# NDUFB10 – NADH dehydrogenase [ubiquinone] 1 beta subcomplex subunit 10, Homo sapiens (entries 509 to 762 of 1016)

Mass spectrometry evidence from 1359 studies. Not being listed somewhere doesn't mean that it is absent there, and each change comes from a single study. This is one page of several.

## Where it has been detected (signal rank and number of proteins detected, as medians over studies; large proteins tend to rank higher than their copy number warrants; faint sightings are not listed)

  HFFF2 cells (Homo sapiens with Human betaherpesvirus 5) — rank 1900 of 6800 (1 study)
  DLD-1 cells — rank 1500 of 4200 (8 studies, middle half 1200 to 1600)
  placental villi (Homo sapiens with Zika virus) — rank 1300 of 3200 (1 study)
  glioblastoma tumor — rank 1300 of 3100 (1 study)
  KBM-7 cells — rank 2000 of 7500 (1 study)
  A549-ACE2 cells — rank 1800 of 5700 (3 studies, 970 to 2400)
  cancer-associated fibroblasts — rank 1900 of 6700 (2 studies, 1600 to 2300)
  head and neck squamous cell carcinoma tumor — rank 2200 of 9200 (1 study)
  monocytes — rank 1300 of 2900 (4 studies, 950 to 1400)
  A549-ACE2 cells (Homo sapiens with Severe acute respiratory syndrome coronavirus 2) — rank 1800 of 5700 (3 studies, 1100 to 2600)
  lentoid bodies — rank 2200 of 8700 (1 study)
  LS1034 cells — rank 2100 of 7900 (1 study)
  SNU-C5 cells (Homo sapiens with Escherichia coli) — rank 2200 of 9100 (1 study)
  iPSC-derived cortical neurons — rank 1700 of 5500 (2 studies, 1600 to 1900)
  epidermal keratinocytes — rank 1400 of 3400 (2 studies, 1200 to 1500)
  iris — rank 1200 of 2800 (1 study)
  MDA-MB-231 cells — rank 1600 of 4700 (28 studies, middle half 1500 to 2100)
  myospheres — rank 1200 of 2500 (1 study)
  UT-7 cells — rank 1800 of 5900 (1 study)
  NCI-H1650 cells — rank 1400 of 3300 (1 study)
  U2OS cells — rank 1800 of 5400 (17 studies, middle half 1300 to 2600)
  MKN cells — rank 1100 of 2200 (1 study)
  NLF cells — rank 1400 of 3600 (1 study)
  pericytes — rank 1900 of 6500 (1 study)
  fibroblasts (Homo sapiens with human cytomegalovirus) — rank 1900 of 6600 (1 study)
  hematopoietic stem cells — rank 1400 of 3500 (1 study)
  motor cortex — rank 1300 of 3000 (1 study)
  colorectal tumor — rank 1500 of 4000 (5 studies, 850 to 2200)
  endometrium — rank 1500 of 4000 (1 study)
  blood platelets — rank 1400 of 3200 (3 studies, 1200 to 2800)
  RKO cells — rank 1800 of 5200 (9 studies, middle half 1400 to 1800)
  2102Ep cells — rank 1400 of 3200 (1 study)
  ALL-SIL cells — rank 1400 of 3300 (1 study)
  podocytes — rank 1300 of 2700 (2 studies, 1200 to 1300)
  HEK293A cells — rank 1600 of 4400 (1 study)
  urothelial tumor cells — rank 1500 of 3700 (1 study)
  ES-2 cells — rank 1700 of 4800 (1 study)
  myotubes — rank 1500 of 3700 (2 studies, 860 to 2100)
  CD8+ T cells — rank 1300 of 2600 (3 studies, 860 to 1400)
  chorionic villi — rank 950 of 1500 (1 study)
  SK-MEL-147 cells — rank 2200 of 8000 (1 study)
  DAOY cells — rank 1900 of 5900 (2 studies, 1600 to 2200)
  skull — rank 1600 of 4200 (2 studies, 930 to 2300)
  WaGa cells (Homo sapiens with Merkel cell polyomavirus) — rank 1600 of 4200 (1 study)
  UM-UC-3 cells — rank 1800 of 5200 (1 study)
  Capan-2 cells — rank 1700 of 4900 (1 study)
  dermal microvascular endothelial cells — rank 2000 of 6700 (2 studies, 1200 to 2800)
  SNU-C5 cells — rank 2200 of 8000 (1 study)
  proximal colon — rank 980 of 1600 (1 study)
  MEL202 R625G-DEG cells — rank 2200 of 7900 (1 study)
  melanoma — rank 2000 of 6100 (2 studies, 1200 to 2700)
  UPMD2 cells — rank 1400 of 3200 (1 study)
  sonicate fluid — rank 1300 of 2700 (1 study)
  bone marrow mesenchymal stem cells — rank 1600 of 4000 (3 studies, 730 to 2100)
  ACHN cells — rank 1500 of 3400 (1 study)
  Huh7 cells (Homo sapiens with Severe acute respiratory syndrome coronavirus 2) — rank 1900 of 5900 (2 studies, 1300 to 2600)
  HGEK-16 gingival keratinocytes (Homo sapiens with Aggregatibacter aphrophilus with Aggregatibacter actinomycetemcomitans) — rank 1500 of 3300 (1 study)
  regulatory T cells — rank 1400 of 3100 (1 study)
  luminal progenitor cells — rank 1900 of 5800 (1 study)
  SK-MEL-239 cells — rank 1700 of 4700 (1 study)
  naive pluripotent stem cells — rank 1700 of 4300 (1 study)
  SK-OV-3 cells — rank 1500 of 3400 (6 studies, 230 to 1900)
  HFFF2 cells — rank 2100 of 6700 (1 study)
  HPAC cells — rank 2000 of 6100 (1 study)
  U937 cells — rank 1900 of 5400 (6 studies, 1700 to 2100)
  Hep3B2.1-7 cells — rank 2100 of 6600 (1 study)
  iPS cells — rank 1600 of 3800 (4 studies, 840 to 2200)
  subcutaneous adipose tissue — rank 1800 of 4800 (2 studies, 860 to 2700)
  thyroid gland — rank 1700 of 4100 (2 studies, 1300 to 2000)
  trophoblast stem cells — rank 1900 of 5200 (2 studies, 1500 to 2200)
  WPMY-1 cells — rank 1400 of 3100 (1 study)
  HGEK-16 gingival keratinocytes (Homo sapiens with Aggregatibacter actinomycetemcomitans) — rank 1500 of 3300 (1 study)
  conventional CD4+ T cells — rank 1400 of 3000 (1 study)
  cultured breast cell line — rank 2200 of 6900 (1 study)
  Hs 766T cells — rank 1400 of 2700 (1 study)
  SUP-T1 cells — rank 1300 of 2700 (2 studies, 1200 to 1500)
  BxPC-3 cells — rank 1500 of 3400 (2 studies)
  A549 cells (Homo sapiens with Human adenovirus C serotype 5) — rank 1900 of 5600 (1 study)
  JeKo-1 cells — rank 1900 of 5500 (1 study)
  stem cell-derived cardiomyocyte aggregates — rank 1600 of 4000 (1 study)
  OMM2.3 cells — rank 1500 of 3300 (1 study)
  293T cells — rank 1900 of 5400 (2 studies, 1200 to 2600)
  brain organoids (Homo sapiens with Oropouche virus) — rank 1900 of 5200 (1 study)
  BT-474 cells — rank 2300 of 7700 (2 studies, 1200 to 3400)
  thyroid — rank 1200 of 1900 (3 studies, 1100 to 1200)
  cortical neurons — rank 1200 of 2200 (1 study)
  mature monocyte-derived dendritic cells (Homo sapiens with human herpesvirus 1) — rank 1600 of 3800 (1 study)
  MDA-MB-435 cells — rank 1200 of 2000 (1 study)
  BT-20 cells — rank 2100 of 6000 (2 studies, 940 to 3200)
  HFE cells — rank 1100 of 1700 (1 study)
  H226 cells — rank 1500 of 3100 (1 study)
  diffuse intrinsic pontine glioma cells — rank 1400 of 2600 (1 study)
  pancreatic tumor epithelium — rank 1500 of 3200 (1 study)
  WM-266-4 cells — rank 1300 of 2500 (1 study)
  HGEK-16 gingival keratinocytes (Homo sapiens with Aggregatibacter aphrophilus) — rank 1500 of 3300 (1 study)
  N/TERT keratinocytes — rank 1800 of 4700 (1 study)
  honeycomb cyst airway — rank 1600 of 3500 (1 study)
  1BR3-hTERT cells — rank 2300 of 7400 (1 study)
  HK-2 cells (Homo sapiens with Severe acute respiratory syndrome coronavirus 2) — rank 1800 of 4300 (1 study)
  AC16 cells (Homo sapiens with Severe acute respiratory syndrome coronavirus 2) — rank 1800 of 4400 (1 study)
  pancreatic tumor — rank 2400 of 7600 (3 studies, 1400 to 2900)
  pancreatic cancer cell lines — rank 1600 of 3500 (1 study)
  AsPC-1 cells — rank 1800 of 4600 (2 studies, 1500 to 2200)
  HCCLM3 cells — rank 2100 of 5800 (1 study)
  neuroepithelial stem cells — rank 1500 of 3200 (1 study)
  breast cell lines — rank 1300 of 2300 (1 study)
  mature monocyte-derived dendritic cells — rank 1700 of 3800 (1 study)
  143B cells — rank 1800 of 4500 (1 study)
  bone marrow leukemic blasts — rank 1300 of 2200 (1 study)
  Caki-1 cells — rank 1400 of 2800 (2 studies, 1400 to 1500)
  U1 cells (Homo sapiens with Human immunodeficiency virus 1) — rank 2200 of 6400 (1 study)
  skin mast cells — rank 1500 of 2900 (1 study)
  low-density neutrophils — rank 1600 of 3200 (1 study)
  iPSC-derived astrocytes (Homo sapiens with JC polyomavirus) — rank 2400 of 7600 (1 study)
  SW480 and SW620 cells — rank 1700 of 3700 (1 study)
  Huh7 cells (Homo sapiens with SARS coronavirus) — rank 2200 of 6500 (1 study)
  gastric tumor tissue immune cells — rank 1100 of 1600 (1 study)
  peripheral blood leukocytes — rank 1800 of 4100 (1 study)
  Ishikawa cells — rank 2000 of 5400 (2 studies, 1800 to 2300)
  HBLAK cells — rank 1400 of 2400 (1 study)
  iPSC-derived retinal pigment epithelium — rank 2400 of 7600 (1 study)
  UPMM2 cells — rank 1500 of 3000 (1 study)
  breast — rank 2300 of 6600 (2 studies)
  glioblastoma stem cells — rank 1500 of 2900 (2 studies, 1300 to 1700)
  RPE1 cells — rank 1700 of 3800 (4 studies, 930 to 2000)
  skin — rank 1700 of 3600 (8 studies, middle half 1300 to 1800)
  OCI-Ly1 cells — rank 2500 of 7900 (1 study)
  SF188 cells — rank 1500 of 2800 (1 study)
  mitral valve — rank 1500 of 3000 (1 study)
  ARPE-19 cells — rank 2300 of 6600 (2 studies, 1900 to 2700)
  SUIT-2 cells — rank 1400 of 2500 (1 study)
  SKOV3-IP1 cells — rank 2200 of 6300 (1 study)
  HFFF-TERT fibroblasts — rank 2300 of 6900 (2 studies, 2300 to 2400)
  HGEK-16 gingival keratinocytes — rank 1600 of 3100 (1 study)
  cervical squamous cell carcinoma cells — rank 2200 of 6300 (1 study)
  Tig120 fibroblasts — rank 1700 of 3500 (1 study)
  BeWo b30 cells — rank 1800 of 4000 (1 study)
  OKF6/TERT1 cells — rank 1800 of 4100 (1 study)
  mesenchymal stem cells — rank 2000 of 4800 (4 studies, 610 to 3900)
  A549 cells (Homo sapiens with Influenza B virus) — rank 2100 of 5300 (1 study)
  exocrine pancreas parenchyma — rank 1400 of 2500 (1 study)
  A1847 cells — rank 1900 of 4400 (1 study)
  HFFF-TERT fibroblasts (Homo sapiens with Vaccinia virus) — rank 2400 of 6900 (2 studies, 2300 to 2500)
  adipose tissue mast cells — rank 1600 of 3000 (1 study)
  ventricular zone — rank 1500 of 2600 (1 study)
  ECRF24 cells — rank 1700 of 3300 (1 study)
  MKL-1 cells (Homo sapiens with Merkel cell polyomavirus) — rank 1800 of 3900 (1 study)
  Panc 10.05 cells — rank 2100 of 5500 (1 study)
  air-liquid interface bronchial epithelial cultures (Homo sapiens with Rhinovirus C) — rank 1300 of 1900 (1 study)
  IGROV1 cells — rank 2100 of 5200 (1 study)
  carotid atherosclerotic plaque — rank 1900 of 4400 (1 study)
  lymphoblastoid cells — rank 1800 of 3600 (2 studies, 1100 to 2400)
  CD3+ T cells — rank 1600 of 3100 (1 study)
  ovarian clear cell carcinoma cells — rank 2300 of 6100 (1 study)
  HFFF-TERT fibroblasts (Homo sapiens with Human betaherpesvirus 5) — rank 2400 of 7000 (2 studies, 1900 to 3000)
  SeAx cells — rank 1700 of 3500 (1 study)
  pluripotent stem cell-derived neurons — rank 1900 of 4100 (1 study)
  iPSC-derived midbrain progenitor cells — rank 2400 of 6700 (1 study)
  pancreatic stellate cells — rank 1900 of 4200 (1 study)
  SW1710 cells — rank 1500 of 2500 (1 study)
  epithelial cells — rank 1600 of 2900 (1 study)
  GSC456 glioblastoma stem cells — rank 2500 of 7000 (1 study)
  LOUCY cells — rank 1800 of 3600 (1 study)
  pancreatic stroma — rank 1300 of 2000 (1 study)
  bronchial epithelial cells (Homo sapiens with Severe acute respiratory syndrome coronavirus 2) — rank 2200 of 5400 (1 study)
  pleura — rank 2200 of 5500 (1 study)
  ACH-3P cells — rank 1500 of 2600 (1 study)
  Burkitt lymphoma tumor — rank 2100 of 4900 (1 study)
  organotypic epidermis — rank 2500 of 6700 (1 study)
  SW48 cells — rank 1700 of 3400 (1 study)
  urothelial cells — rank 2600 of 7500 (1 study)
  renal proximal tubular epithelial cells (Homo sapiens with BK polyomavirus) — rank 2600 of 7500 (1 study)
  RD cells (Homo sapiens with Enterovirus A71) — rank 1500 of 2600 (1 study)
  blood — rank 1800 of 3400 (1 study)
  umbilical cord blood — rank 1400 of 2200 (1 study)
  small airway — rank 1600 of 2600 (1 study)
  RCC4 cells — rank 2400 of 6300 (1 study)
  HPDE cells — rank 1500 of 2500 (1 study)
  lymph node — rank 1400 of 2000 (1 study)
  renal proximal tubular epithelial cells — rank 2700 of 7500 (1 study)
  blood neutrophils — rank 1900 of 3900 (8 studies, middle half 1600 to 2300)
  paraganglioma — rank 1800 of 3500 (1 study)
  H1688 cells — rank 1400 of 2200 (1 study)
  bronchial epithelial cells (Homo sapiens with Severe acute respiratory syndrome-related coronavirus) — rank 2300 of 5400 (1 study)
  Huh7 cells (Homo sapiens with MERS coronavirus) — rank 2600 of 6900 (1 study)
  urothelial cells (Homo sapiens with BK polyomavirus) — rank 2700 of 7500 (1 study)
  NALM-6 cells — rank 2800 of 8100 (1 study)
  293T cells (Homo sapiens with Severe acute respiratory syndrome coronavirus 2) — rank 2700 of 7600 (1 study)
  synovial membrane — rank 2600 of 7000 (1 study)
  RPTEC/TERT1 cells — rank 1800 of 3300 (2 studies, 1600 to 2100)
  HPB-ALL cells — rank 1800 of 3200 (1 study)
  metastatic pancreatic ductal adenocarcinoma tumor — rank 2600 of 7000 (1 study)
  iPSC-derived myoblasts — rank 2400 of 5700 (1 study)
  LM3 cells — rank 2300 of 5300 (1 study)
  3D bone model — rank 1800 of 3300 (1 study)
  neutrophils — rank 1700 of 2900 (3 studies, 1600 to 2000)
  iPSC-derived neuronal cells — rank 2800 of 7600 (1 study)
  H4 neuroglioma cells — rank 1900 of 3500 (1 study)
  bone marrow stromal stem cells — rank 2000 of 3700 (1 study)
  A673 cells — rank 2500 of 5900 (2 studies, 1900 to 3100)
  SU-DIPGXIII cells — rank 1700 of 2600 (1 study)
  NCI-H1568 cells — rank 2800 of 7200 (1 study)
  LN-229 cells — rank 1800 of 2900 (1 study)
  thymus — rank 1800 of 3100 (1 study)
  stem cell-derived cerebral organoids — rank 2400 of 5600 (1 study)
  coronary artery smooth muscle cells — rank 2000 of 3600 (2 studies, 1800 to 2200)
  LNCaP AI cells — rank 2700 of 6700 (1 study)
  KGN cells — rank 2100 of 4100 (3 studies, 1500 to 2200)
  iPSC-derived neural cells — rank 3000 of 8300 (1 study)
  sputum — rank 1700 of 2600 (1 study)
  urinary bladder — rank 2300 of 4600 (1 study)
  kidney tubular epithelial cells — rank 3200 of 9200 (1 study)
  RT-112 cells — rank 1700 of 2600 (1 study)
  tumor pericytes — rank 2600 of 5600 (1 study)
  anus — rank 1700 of 2600 (1 study)
  embryoid bodies — rank 2900 of 7200 (1 study)
  SGBS preadipocytes — rank 1800 of 2600 (1 study)
  HEK293T cells (Homo sapiens with Severe acute respiratory syndrome coronavirus 2) — rank 2500 of 5200 (1 study)
  cartilage chondrocytes — rank 1900 of 3100 (1 study)
  MRC-5 cells — rank 2400 of 4700 (2 studies, 1200 to 3500)
  ERα-CALUX cells — rank 2400 of 4700 (1 study)
  epidermis — rank 1800 of 2600 (1 study)
  SiHa cells (Homo sapiens with Human papillomavirus type 16) — rank 2200 of 3900 (1 study)
  451Lu cells — rank 2300 of 4000 (1 study)
  cancer cell lines — rank 3000 of 6900 (2 studies, 2400 to 3600)
  hESC-derived organoids — rank 3100 of 7200 (1 study)
  mesangial cells — rank 3000 of 6800 (1 study)
  pancreatic neuroendocrine neoplasm — rank 3100 of 7000 (1 study)
  jejunal enteroids — rank 3100 of 6700 (1 study)
  bone marrow mesenchymal progenitor cells — rank 2200 of 3500 (1 study)
  HaCaT cells (Homo sapiens with Human alphaherpesvirus 1) — rank 2900 of 5800 (1 study)
  UPMM3 cells — rank 2200 of 3200 (1 study)
  choroid plexus organoids — rank 3000 of 6300 (1 study)
  SNU-423 cells — rank 3100 of 6600 (1 study)
  SCC13 cells — rank 2500 of 4400 (1 study)
  JSQ-3 cells — rank 2200 of 3300 (1 study)
  HFFF-TERT fibroblasts (Homo sapiens with human cytomegalovirus) — rank 2900 of 5800 (1 study)
  pelvis bone marrow — rank 2900 of 5500 (1 study)
  LPS141 cells — rank 3200 of 6600 (1 study)
  LM2 cells — rank 3400 of 7400 (1 study)
  vertebra bone marrow — rank 3000 of 5400 (1 study)
  A431/CCKBR cells — rank 2400 of 3500 (1 study)
  skull bone marrow — rank 2700 of 4300 (1 study)
  meibomian gland carcinoma cells — rank 2500 of 3800 (1 study)
  T2 cells — rank 2900 of 4700 (1 study)
  A549 cells (Homo sapiens with Simian adenovirus Y25 with Severe acute respiratory syndrome coronavirus 2) — rank 3400 of 6400 (1 study)
  JJN-3 cells — rank 3900 of 8400 (1 study)
  CHME3 cells — rank 2600 of 3800 (1 study)
  THP-1 macrophages (Homo sapiens with Vaccinia virus) — rank 3600 of 7200 (1 study)
  tumor — rank 3400 of 6200 (1 study)
  testis — rank 3300 of 5700 (1 study)
  cultured adipocytes — rank 3400 of 6000 (1 study)
  MCF7 and T47D cells — rank 3800 of 7400 (1 study)
  MRC-5 cells (Homo sapiens with Simian adenovirus Y25 with Severe acute respiratory syndrome coronavirus 2) — rank 3500 of 5900 (1 study)